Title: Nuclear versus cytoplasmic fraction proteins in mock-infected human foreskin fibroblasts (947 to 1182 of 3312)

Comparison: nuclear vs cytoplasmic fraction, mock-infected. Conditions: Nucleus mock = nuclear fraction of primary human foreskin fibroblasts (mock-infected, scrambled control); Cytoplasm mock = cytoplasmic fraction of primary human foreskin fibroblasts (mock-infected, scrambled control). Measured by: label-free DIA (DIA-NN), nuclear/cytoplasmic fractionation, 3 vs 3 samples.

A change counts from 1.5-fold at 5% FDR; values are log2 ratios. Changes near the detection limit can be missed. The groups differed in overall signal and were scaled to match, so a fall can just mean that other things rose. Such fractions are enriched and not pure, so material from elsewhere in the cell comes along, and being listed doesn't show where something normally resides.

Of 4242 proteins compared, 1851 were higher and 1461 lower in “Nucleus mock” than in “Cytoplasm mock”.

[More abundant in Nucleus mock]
• ADNP Activity-dependent neuroprotector homeobox protein [Q9H2P0]	+3.7, 3/3 agree, q=8e-07
• NRF1 Nuclear respiratory factor 1 [Q16656]	+3.7, 3/3 agree, q=1e-06
• SGCD Delta-sarcoglycan [Q92629]	+3.7, 3/3 agree, q=3e-07
• CPSF3 Cleavage and polyadenylation specificity factor subunit 3 [Q9UKF6]	+3.7, 3/3 agree, q=6e-07
• HTATSF1 17S U2 SnRNP complex component HTATSF1 [O43719]	+3.7, 3/3 agree, q=4e-06
• SRBD1 S1 RNA-binding domain-containing protein 1 [Q8N5C6]	+3.7, 3/3 agree, q=6e-06
• S100A9 Protein S100-A9 [P06702]	+3.7, 2/2 agree, q=0.02
• ATP6AP1 V-type proton ATPase subunit S1 [Q15904]	+3.7, 3/3 agree, q=1e-06
• IK Protein Red [Q13123]	+3.7, 3/3 agree, q=4e-07
• ACTL6A Actin-like protein 6A [O96019]	+3.7, 3/3 agree, q=4e-07
• SUN2 SUN domain-containing protein 2 [Q9UH99]	+3.7, 3/3 agree, q=1e-06
• B3GALT6 Beta-1,3-galactosyltransferase 6 [Q96L58]	+3.7, 3/3 agree, q=4e-06
• SMC3 Structural maintenance of chromosomes protein 3 [Q9UQE7]	+3.7, 3/3 agree, q=1e-06
• MED20 Mediator of RNA polymerase II transcription subunit 20 [Q9H944]	+3.7, 3/3 agree, q=3e-06
• MED1 Mediator of RNA polymerase II transcription subunit 1 [Q15648]	+3.7, 3/3 agree, q=8e-05
• PARN Poly(A)-specific ribonuclease PARN [O95453]	+3.6, 3/3 agree, q=2e-06
• ABCD3 ATP-binding cassette sub-family D member 3 [P28288]	+3.6, 3/3 agree, q=3e-07
• SNRPB Small nuclear ribonucleoprotein-associated proteins B and B' [P14678]	+3.6, 3/3 agree, q=8e-07
• NIPBL Nipped-B-like protein [Q6KC79]	+3.6, 3/3 agree, q=5e-06
• HCFC1 Host cell factor 1 [P51610]	+3.6, 3/3 agree, q=4e-07
• CDK9 Cyclin-dependent kinase 9 [P50750]	+3.6, 3/3 agree, q=2e-06
• TOR1AIP1 Torsin-1A-interacting protein 1 [Q5JTV8]	+3.6, 3/3 agree, q=5e-07
• INTS14 Integrator complex subunit 14 [Q96SY0]	+3.6, 3/3 agree, q=2e-05
• SNRPD3 Small nuclear ribonucleoprotein Sm D3 [P62318]	+3.6, 3/3 agree, q=8e-07
• SNRPD2 Small nuclear ribonucleoprotein Sm D2 [P62316]	+3.6, 3/3 agree, q=3e-07
• EXOSC8 Exosome complex component RRP43 [Q96B26]	+3.6, 3/3 agree, q=9e-07
• STAG2 Cohesin subunit SA-2 [Q8N3U4]	+3.6, 3/3 agree, q=2e-06
• VIRMA Protein virilizer homolog [Q69YN4]	+3.6, 3/3 agree, q=0.0001
• RCOR3 REST corepressor 3 [Q9P2K3]	+3.6, 3/3 agree, q=2e-05
• THOC3 THO complex subunit 3 [Q96J01]	+3.6, 3/3 agree, q=2e-05
• DNAJC11 DnaJ homolog subfamily C member 11 [Q9NVH1]	+3.6, 3/3 agree, q=5e-07
• NLE1 Notchless protein homolog 1 [Q9NVX2]	+3.6, 3/3 agree, q=9e-06
• ARID5B AT-rich interactive domain-containing protein 5B [Q14865]	+3.6, 3/3 agree, q=2e-06
• SMARCB1 SWI/SNF-related matrix-associated actin-dependent regulator of chromatin subfamily B member 1 [Q12824]	+3.6, 3/3 agree, q=8e-07
• PRR14 Proline-rich protein 14 [Q9BWN1]	+3.6, 3/3 agree, q=0.002
• ATP6V0A1 V-type proton ATPase 116 kDa subunit a 1 [Q93050]	+3.6, 3/3 agree, q=4e-07
• SEH1L Nucleoporin SEH1 [Q96EE3]	+3.5, 3/3 agree, q=4e-07
• CSTF2T Cleavage stimulation factor subunit 2 tau variant [Q9H0L4]	+3.5, 3/3 agree, q=1e-06
• DHX8 ATP-dependent RNA helicase DHX8 [Q14562]	+3.5, 3/3 agree, q=6e-06
• RRP1B Ribosomal RNA processing protein 1 homolog B [Q14684]	+3.5, 3/3 agree, q=4e-07
• CAVIN2 Caveolae-associated protein 2 [O95810]	+3.5, 3/3 agree, q=4e-06
• MPRIP Myosin phosphatase Rho-interacting protein [Q6WCQ1]	+3.5, 3/3 agree, q=4e-06
• NXF1 Nuclear RNA export factor 1 [Q9UBU9]	+3.5, 3/3 agree, q=6e-07
• SRSF9 Serine/arginine-rich splicing factor 9 [Q13242]	+3.5, 3/3 agree, q=4e-07
• EXOSC7 Exosome complex component RRP42 [Q15024]	+3.5, 3/3 agree, q=9e-06
• TMEM237 Transmembrane protein 237 [Q96Q45]	+3.5, 3/3 agree, q=9e-06
• ROCK1 Rho-associated protein kinase 1 [Q13464]	+3.5, 3/3 agree, q=0.0002
• MKI67 Proliferation marker protein Ki-67 [P46013]	+3.5, 3/3 agree, q=9e-05
• NUP54 Nucleoporin p54 [Q7Z3B4]	+3.5, 3/3 agree, q=1e-06
• RCOR1 REST corepressor 1 [Q9UKL0]	+3.5, 3/3 agree, q=1e-06
• NOP10 H/ACA ribonucleoprotein complex subunit 3 [Q9NPE3]	+3.5, 3/3 agree, q=8e-06
• AKAP8 A-kinase anchor protein 8 [O43823]	+3.5, 3/3 agree, q=2e-05
• GAR1 H/ACA ribonucleoprotein complex subunit 1 [Q9NY12]	+3.5, 3/3 agree, q=3e-07
• TMEM185B Transmembrane protein 185B [Q9H7F4]	+3.5, 3/3 agree, q=4e-06
• CD44 CD44 antigen [P16070]	+3.5, 3/3 agree, q=5e-07
• PAXBP1 PAX3- and PAX7-binding protein 1 [Q9Y5B6]	+3.4, 3/3 agree, q=1e-06
• FBXO38 F-box only protein 38 [Q6PIJ6]	+3.4, 3/3 agree, q=0.0001
• SNRPF Small nuclear ribonucleoprotein F [P62306]	+3.4, 3/3 agree, q=2e-06
• EMP3 Epithelial membrane protein 3 [P54852]	+3.4, 3/3 agree, q=5e-05
• PRNP Major prion protein [P04156]	+3.4, 3/3 agree, q=2e-06
• SLU7 Pre-mRNA-splicing factor SLU7 [O95391]	+3.4, 3/3 agree, q=9e-06
• GJA1 Gap junction alpha-1 protein [P17302]	+3.4, 3/3 agree, q=1e-06
• NUP58 Nucleoporin p58/p45 [Q9BVL2]	+3.4, 3/3 agree, q=2e-06
• KIAA2013 Uncharacterized protein KIAA2013 [Q8IYS2]	+3.4, 3/3 agree, q=5e-06
• NUP188 Nucleoporin NUP188 [Q5SRE5]	+3.4, 3/3 agree, q=5e-07
• INTS13 Integrator complex subunit 13 [Q9NVM9]	+3.4, 3/3 agree, q=3e-06
• WBP11 WW domain-binding protein 11 [Q9Y2W2]	+3.4, 3/3 agree, q=2e-06
• RCC1 Regulator of chromosome condensation [P18754]	+3.4, 3/3 agree, q=3e-07
• SNRPD1 Small nuclear ribonucleoprotein Sm D1 [P62314]	+3.4, 3/3 agree, q=3e-06
• MED4 Mediator of RNA polymerase II transcription subunit 4 [Q9NPJ6]	+3.4, 3/3 agree, q=8e-07
• PRPF31 U4/U6 small nuclear ribonucleoprotein Prp31 [Q8WWY3]	+3.4, 3/3 agree, q=5e-07
• TM7SF2 Delta(14)-sterol reductase TM7SF2 [O76062]	+3.4, 3/3 agree, q=6e-05
• NUP37 Nucleoporin Nup37 [Q8NFH4]	+3.4, 3/3 agree, q=5e-07
• CAVIN1 Caveolae-associated protein 1 [Q6NZI2]	+3.4, 3/3 agree, q=4e-07
• LSM8 U6 snRNA-associated Sm-like protein LSm8 [O95777]	+3.4, 3/3 agree, q=4e-07
• SLC30A5 Proton-coupled zinc antiporter SLC30A5 [Q8TAD4]	+3.4, 3/3 agree, q=3e-06
• RPRD2 Regulation of nuclear pre-mRNA domain-containing protein 2 [Q5VT52]	+3.4, 3/3 agree, q=8e-05
• NOLC1 Nucleolar and coiled-body phosphoprotein 1 [Q14978]	+3.4, 3/3 agree, q=8e-07
• DKC1 H/ACA ribonucleoprotein complex subunit DKC1 [O60832]	+3.4, 3/3 agree, q=7e-07

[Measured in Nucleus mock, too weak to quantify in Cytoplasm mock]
• KANSL1 KAT8 regulatory NSL complex subunit 1 [Q7Z3B3]	3/3 replicates
• SUZ12 Polycomb protein SUZ12 [Q15022]	3/3 replicates
• WDR25 WD repeat-containing protein 25 [Q64LD2]	3/3 replicates
• KANSL3 KAT8 regulatory NSL complex subunit 3 [Q9P2N6]	3/3 replicates
• ZC3H3 Zinc finger CCCH domain-containing protein 3 [Q8IXZ2]	3/3 replicates
• ASH1L Histone-lysine N-methyltransferase ASH1L [Q9NR48]	3/3 replicates
• TOPORS E3 ubiquitin-protein ligase Topors [Q9NS56]	3/3 replicates
• BLZF1 Golgin-45 [Q9H2G9]	3/3 replicates
• CENPI Centromere protein I [Q92674]	3/3 replicates
• L3MBTL2 Lethal(3)malignant brain tumor-like protein 2 [Q969R5]	3/3 replicates
• YJU2B Probable splicing factor YJU2B [P13994]	3/3 replicates
• KANSL2 KAT8 regulatory NSL complex subunit 2 [Q9H9L4]	3/3 replicates
• CDYL2 Chromodomain Y-like protein 2 [Q8N8U2]	3/3 replicates
• ARG1 Arginase-1 [P05089]	3/3 replicates
• EXTL3 Exostosin-like 3 [O43909]	3/3 replicates
• ZNF761 Zinc finger protein 761 [Q86XN6]	3/3 replicates
• WRAP53 Telomerase Cajal body protein 1 [Q9BUR4]	3/3 replicates
• MED22 Mediator of RNA polymerase II transcription subunit 22 [Q15528]	3/3 replicates
• DNAH10 Dynein axonemal heavy chain 10 [Q8IVF4]	3/3 replicates
• CEP128 Centrosomal protein of 128 kDa [Q6ZU80]	3/3 replicates
• RNFT1 E3 ubiquitin-protein ligase RNFT1 [Q5M7Z0]	3/3 replicates
• GPRC5B G-protein coupled receptor family C group 5 member B [Q9NZH0]	3/3 replicates
• COP1 E3 ubiquitin-protein ligase COP1 [Q8NHY2]	3/3 replicates
• EFR3B Protein EFR3 homolog B [Q9Y2G0]	3/3 replicates
• UBN2 Ubinuclein-2 [Q6ZU65]	3/3 replicates
• GMCL1 Germ cell-less protein-like 1 [Q96IK5]	3/3 replicates
• CASP8AP2 CASP8-associated protein 2 [Q9UKL3]	3/3 replicates
• FRS2 Fibroblast growth factor receptor substrate 2 [Q8WU20]	3/3 replicates
• ASXL2 Putative Polycomb group protein ASXL2 [Q76L83]	3/3 replicates
• OFD1 Centriole and centriolar satellite protein OFD1 [O75665]	3/3 replicates
• ZBTB43 Zinc finger and BTB domain-containing protein 43 [O43298]	3/3 replicates
• SCAI Protein SCAI [Q8N9R8]	3/3 replicates
• TADA1 Transcriptional adapter 1 [Q96BN2]	3/3 replicates
• GSDMA Gasdermin-A [Q96QA5]	3/3 replicates
• REV3L DNA polymerase zeta catalytic subunit [O60673]	3/3 replicates
• ZNF316 Zinc finger protein 316 [A6NFI3]	3/3 replicates
• ING3 Inhibitor of growth protein 3 [Q9NXR8]	3/3 replicates
• KAT2B Histone acetyltransferase KAT2B [Q92831]	3/3 replicates
• NXT1 NTF2-related export protein 1 [Q9UKK6]	3/3 replicates
• PLPP2 Phospholipid phosphatase 2 [O43688]	3/3 replicates
• NUSAP1 Nucleolar and spindle-associated protein 1 [Q9BXS6]	3/3 replicates
• REST RE1-silencing transcription factor [Q13127]	3/3 replicates
• NSD1 Histone-lysine N-methyltransferase, H3 lysine-36 specific [Q96L73]	3/3 replicates
• BCL7A/BCL7B B-cell CLL/lymphoma 7 protein family member A [Q4VC05]	3/3 replicates
• CDCA2 Cell division cycle-associated protein 2 [Q69YH5]	3/3 replicates
• HOXA13 Homeobox protein Hox-A13 [P31271]	3/3 replicates
• SALL1 Sal-like protein 1 [Q9NSC2]	3/3 replicates
• INO80B INO80 complex subunit B [Q9C086]	3/3 replicates
• USF2 Upstream stimulatory factor 2 [Q15853]	3/3 replicates
• PHF12 PHD finger protein 12 [Q96QT6]	3/3 replicates
• BICRA BRD4-interacting chromatin-remodeling complex-associated protein [Q9NZM4]	3/3 replicates
• SNRNP48 U11/U12 small nuclear ribonucleoprotein 48 kDa protein [Q6IEG0]	3/3 replicates
• TFPT TCF3 fusion partner [P0C1Z6]	3/3 replicates
• BIRC5 Baculoviral IAP repeat-containing protein 5 [O15392]	3/3 replicates
• CENATAC Centrosomal AT-AC splicing factor [Q86UT8]	3/3 replicates
• GPATCH1 G patch domain-containing protein 1 [Q9BRR8]	3/3 replicates
• CENPN Centromere protein N [Q96H22]	3/3 replicates
• KLHL15 Kelch-like protein 15 [Q96M94]	3/3 replicates
• ZNF521 Zinc finger protein 521 [Q96K83]	3/3 replicates
• ZNF639 Zinc finger protein 639 [Q9UID6]	3/3 replicates
• BNC2 Zinc finger protein basonuclin-2 [Q6ZN30]	3/3 replicates
• KIF20A Kinesin-like protein KIF20A [O95235]	3/3 replicates
• TMEM26 Transmembrane protein 26 [Q6ZUK4]	3/3 replicates
• TERF1 Telomeric repeat-binding factor 1 [P54274]	3/3 replicates
• MAOA Amine oxidase [flavin-containing] A [P21397]	3/3 replicates
• POC5 Centrosomal protein POC5 [Q8NA72]	3/3 replicates
• POLR3B DNA-directed RNA polymerase III subunit RPC2 [Q9NW08]	3/3 replicates
• ZNF385A Zinc finger protein 385A [Q96PM9]	3/3 replicates
• SGO2 Shugoshin 2 [Q562F6]	3/3 replicates
• PHF21A PHD finger protein 21A [Q96BD5]	3/3 replicates
• TSPYL2 Testis-specific Y-encoded-like protein 2 [Q9H2G4]	3/3 replicates
• ESCO2 N-acetyltransferase ESCO2 [Q56NI9]	3/3 replicates
• CENPH Centromere protein H [Q9H3R5]	3/3 replicates
• CENPK Centromere protein K [Q9BS16]	3/3 replicates
• DAPK1 Death-associated protein kinase 1 [P53355]	3/3 replicates
• EZH2 Histone-lysine N-methyltransferase EZH2 [Q15910]	3/3 replicates
• CNNM4 Metal transporter CNNM4 [Q6P4Q7]	3/3 replicates
• PCNX1 Pecanex-like protein 1 [Q96RV3]	3/3 replicates

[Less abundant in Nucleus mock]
• ARFGAP1 ADP-ribosylation factor GTPase-activating protein 1 [Q8N6T3]	-2.8, 2/2 agree, q=0.0002
• CBR1 Carbonyl reductase [NADPH] 1 [P16152]	-2.8, 3/3 agree, q=4e-06
• BROX BRO1 domain-containing protein BROX [Q5VW32]	-2.8, 3/3 agree, q=9e-06
• PGM3 Phosphoacetylglucosamine mutase [O95394]	-2.8, 3/3 agree, q=2e-06
• ACAT1 Acetyl-CoA acetyltransferase, mitochondrial [P24752]	-2.8, 3/3 agree, q=0.0001
• PTGES3 Prostaglandin E synthase 3 [Q15185]	-2.8, 3/3 agree, q=8e-06
• IMPDH2 Inosine-5'-monophosphate dehydrogenase 2 [P12268]	-2.8, 3/3 agree, q=5e-06
• S100A13 Protein S100-A13 [Q99584]	-2.8, 3/3 agree, q=0.0001
• RUFY1 RUN and FYVE domain-containing protein 1 [Q96T51]	-2.8, 3/3 agree, q=0.0001
• MTHFD1 C-1-tetrahydrofolate synthase, cytoplasmic [P11586]	-2.8, 3/3 agree, q=2e-06
• IPO7 Importin-7 [O95373]	-2.8, 3/3 agree, q=5e-06
• HSP90AB1 Heat shock protein HSP 90-beta [P08238]	-2.8, 3/3 agree, q=8e-06
• AHCY Adenosylhomocysteinase [P23526]	-2.8, 3/3 agree, q=2e-06
• CD276 CD276 antigen [Q5ZPR3]	-2.8, 2/2 agree, q=0.0003
• ACOT7 Cytosolic acyl coenzyme A thioester hydrolase [O00154]	-2.8, 3/3 agree, q=3e-06
• GMPS GMP synthase [glutamine-hydrolyzing] [P49915]	-2.8, 2/2 agree, q=7e-06
• ANXA2P2/ANXA2 Putative annexin A2-like protein [A6NMY6]	-2.8, 3/3 agree, q=1e-06
• ZNF830 Zinc finger protein 830 [Q96NB3]	-2.8, 2/2 agree, q=0.0003
• PDCD6 Programmed cell death protein 6 [O75340]	-2.8, 3/3 agree, q=3e-05
• USP14 Ubiquitin carboxyl-terminal hydrolase 14 [P54578]	-2.8, 3/3 agree, q=7e-06
• PON2 Serum paraoxonase/arylesterase 2 [Q15165]	-2.8, 2/2 agree, q=0.0004
• RCN1 Reticulocalbin-1 [Q15293]	-2.7, 3/3 agree, q=0.0002
• CLPX ATP-dependent clpX-like chaperone, mitochondrial [O76031]	-2.7, 3/3 agree, q=0.003
• ETF1 Eukaryotic peptide chain release factor subunit 1 [P62495]	-2.7, 3/3 agree, q=8e-06
• UBA2 SUMO-activating enzyme subunit 2 [Q9UBT2]	-2.7, 2/2 agree, q=0.0006
• PCCB Propionyl-CoA carboxylase beta chain, mitochondrial [P05166]	-2.7, 2/2 agree, q=0.0004
• NHERF1 Na(+)/H(+) exchange regulatory cofactor NHE-RF1 [O14745]	-2.7, 2/2 agree, q=0.003
• ADH5 Alcohol dehydrogenase class-3 [P11766]	-2.7, 3/3 agree, q=1e-05
• EIF5 Eukaryotic translation initiation factor 5 [P55010]	-2.7, 3/3 agree, q=5e-05
• XPNPEP3 Xaa-Pro aminopeptidase 3 [Q9NQH7]	-2.7, 2/2 agree, q=2e-05
• AHCYL1/AHCYL2 S-adenosylhomocysteine hydrolase-like protein 1 [O43865]	-2.7, 3/3 agree, q=6e-05
• AKAP12 A-kinase anchor protein 12 [Q02952]	-2.7, 3/3 agree, q=0.001
• APMAP Adipocyte plasma membrane-associated protein [Q9HDC9]	-2.7, 3/3 agree, q=6e-05
• COPG1 Coatomer subunit gamma-1 [Q9Y678]	-2.7, 3/3 agree, q=1e-05
• WASHC2A/WASHC2C WASH complex subunit 2A [Q641Q2]	-2.7, 2/2 agree, q=0.01
• ANP32B Acidic leucine-rich nuclear phosphoprotein 32 family member B [Q92688]	-2.7, 2/2 agree, q=0.002
• TMX3 Protein disulfide-isomerase TMX3 [Q96JJ7]	-2.7, 3/3 agree, q=0.0002
• TXNDC12 Thioredoxin domain-containing protein 12 [O95881]	-2.7, 3/3 agree, q=0.002
• USP5 Ubiquitin carboxyl-terminal hydrolase 5 [P45974]	-2.7, 3/3 agree, q=0.0001
• BTF3 Transcription factor BTF3 [P20290]	-2.7, 3/3 agree, q=0.0005
• PPIB Peptidyl-prolyl cis-trans isomerase B [P23284]	-2.7, 3/3 agree, q=1e-05
• EIF4A2 Eukaryotic initiation factor 4A-II [Q14240]	-2.7, 3/3 agree, q=1e-06
• MAP4 Microtubule-associated protein 4 [P27816]	-2.7, 3/3 agree, q=6e-05
• TFG Protein TFG [Q92734]	-2.7, 2/2 agree, q=2e-05
• TMX1 Thioredoxin-related transmembrane protein 1 [Q9H3N1]	-2.7, 3/3 agree, q=0.0003
• SCRN1 Secernin-1 [Q12765]	-2.7, 3/3 agree, q=0.0001
• ATP5PB ATP synthase peripheral stalk subunit b, mitochondrial [P24539]	-2.7, 3/3 agree, q=0.001
• RAPH1 Ras-associated and pleckstrin homology domains-containing protein 1 [Q70E73]	-2.7, 3/3 agree, q=3e-05
• HEBP1 Heme-binding protein 1 [Q9NRV9]	-2.7, 3/3 agree, q=3e-05
• SNX1 Sorting nexin-1 [Q13596]	-2.7, 2/2 agree, q=5e-05
• NUDC Nuclear migration protein nudC [Q9Y266]	-2.7, 2/2 agree, q=2e-05
• PDCD10 Programmed cell death protein 10 [Q9BUL8]	-2.7, 2/2 agree, q=7e-05
• SRP68 Signal recognition particle subunit SRP68 [Q9UHB9]	-2.7, 3/3 agree, q=0.0001
• FHL1 Four and a half LIM domains protein 1 [Q13642]	-2.7, 3/3 agree, q=9e-06
• P4HB Protein disulfide-isomerase [P07237]	-2.7, 3/3 agree, q=9e-06
• DNM1L Dynamin-1-like protein [O00429]	-2.7, 3/3 agree, q=2e-05
• MTAP S-methyl-5'-thioadenosine phosphorylase [Q13126]	-2.7, 3/3 agree, q=2e-05
• SDHA Succinate dehydrogenase [ubiquinone] flavoprotein subunit, mitochondrial [P31040]	-2.7, 3/3 agree, q=0.004
• ALDH4A1 Delta-1-pyrroline-5-carboxylate dehydrogenase, mitochondrial [P30038]	-2.7, 2/2 agree, q=6e-05
• HMGB1 High mobility group protein B1 [P09429]	-2.7, 3/3 agree, q=2e-05
• SLMAP Sarcolemmal membrane-associated protein [Q14BN4]	-2.7, 3/3 agree, q=0.0003
• FLNA Filamin-A [P21333]	-2.6, 3/3 agree, q=1e-05
• RCN3 Reticulocalbin-3 [Q96D15]	-2.6, 3/3 agree, q=9e-05
• CPNE3 Copine-3 [O75131]	-2.6, 3/3 agree, q=4e-05
• ALG1 Chitobiosyldiphosphodolichol beta-mannosyltransferase [Q9BT22]	-2.6, 3/3 agree, q=0.0001
• HLA-B HLA class I histocompatibility antigen, B alpha chain [P01889]	-2.6, 3/3 agree, q=0.0007
• EDF1 Endothelial differentiation-related factor 1 [O60869]	-2.6, 3/3 agree, q=2e-05
• TUFM Elongation factor Tu, mitochondrial [P49411]	-2.6, 3/3 agree, q=3e-05
• ST13/ST13P4 Hsc70-interacting protein [P50502]	-2.6, 3/3 agree, q=1e-06
• MAP1S Microtubule-associated protein 1S [Q66K74]	-2.6, 2/2 agree, q=0.002
• VAC14 Protein VAC14 homolog [Q08AM6]	-2.6, 3/3 agree, q=0.0003
• FKBP4 Peptidyl-prolyl cis-trans isomerase FKBP4 [Q02790]	-2.6, 2/2 agree, q=5e-05
• PSMD5 26S proteasome non-ATPase regulatory subunit 5 [Q16401]	-2.6, 3/3 agree, q=1e-05
• GART Trifunctional purine biosynthetic protein adenosine-3 [P22102]	-2.6, 3/3 agree, q=9e-05
• MIF Macrophage migration inhibitory factor [P14174]	-2.6, 2/2 agree, q=0.0007
• TUBB2A/TUBB2B Tubulin beta-2A chain [Q13885]	-2.6, 3/3 agree, q=0.0002
• TUBB4A/TUBB/TUBB4B/… Tubulin beta-4A chain [P04350]	-2.6, 3/3 agree, q=5e-05
• COPB2 Coatomer subunit beta' [P35606]	-2.6, 3/3 agree, q=1e-05
• PRCP Lysosomal Pro-X carboxypeptidase [P42785]	-2.6, 3/3 agree, q=2e-06